## MTX2 – Metaxin 2 in Felis catus [A0ABI7Z5X9]

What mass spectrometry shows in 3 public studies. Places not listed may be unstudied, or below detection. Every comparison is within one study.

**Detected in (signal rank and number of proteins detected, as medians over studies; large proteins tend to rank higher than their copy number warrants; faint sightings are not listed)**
- brain: rank 540 of 1300 (1 study)
- oocytes: rank 1100 of 3200 (1 study)
- renal cortex: rank 1200 of 2600 (1 study)
- renal medulla: rank 1600 of 2400 (1 study)